## Grem2, Gremlin-2 in Mus musculus [O88273]

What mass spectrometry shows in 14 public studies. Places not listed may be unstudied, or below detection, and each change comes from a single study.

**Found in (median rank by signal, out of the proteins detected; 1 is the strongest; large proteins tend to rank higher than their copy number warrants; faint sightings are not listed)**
- tenocytes  rank 2800 of 6200 (1 study)
- cortical neurons  rank 4000 of 8600 (1 study)
- microglia  rank 4000 of 7800 (2 studies, 3300 to 4700)
- lung  rank 5000 of 7900 (1 study)
- stomach  rank 5300 of 7700 (1 study)
- primary neurons  rank 6100 of 9200 (1 study)

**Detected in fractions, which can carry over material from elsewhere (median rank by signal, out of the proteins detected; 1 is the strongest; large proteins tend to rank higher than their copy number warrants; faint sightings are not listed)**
- dermal fibroblasts, extracellular matrix  rank 9 of 250 (1 study)

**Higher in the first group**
- distal colon of mice | treated vs untreated | quantified only in distal colon treated (n=8)

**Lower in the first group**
- mouse embryonic fibroblasts and early iPSC colonies during reprogramming with Yamanaka factors | day 3 vs day 0 of reprogramming, CYLD-deficient | 2.5× (n=3)
- matrix vesicles isolated from extracellular matrix of MC3T3-E1 mouse osteoblast cultures | day 21 vs day 7 of osteogenic differentiation | 1.6× (n=3)

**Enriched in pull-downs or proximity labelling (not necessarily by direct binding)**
- anti-HA pull-downs from immortalized mouse embryonic fibroblasts | LysoTag lysosome IP vs mock IP, wild-type VPS35 | quantified only in WT lysosome IP (n=6)

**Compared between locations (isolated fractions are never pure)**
- Mus musculus | cranial vs spinal motor neurons, both untreated at 0 h | 2.6× lower (n=2)

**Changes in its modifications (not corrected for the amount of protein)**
- S56 phosphorylation (O88273): mouse 3T3-L1 adipocytes differentiated in culture | TNF vs untreated, both insulin-stimulated | 7.4× higher (n=4)
- S56 phosphorylation (O88273): mouse 3T3-L1 adipocytes differentiated in culture | TNF vs untreated, both unstimulated | 8.7× higher (n=4)
- S56 phosphorylation (O88273): mouse NIH3T3 cell clones stably expressing human Erk1 | day 3 vs day 1 after plating, wild-type Erk1 | 2.5× lower (n=3)
- S56 phosphorylation (O88273): mouse NIH3T3 cell clones stably expressing human Erk1 | day 3 vs day 1 after plating, Erk1 R84H | 2× lower (n=3)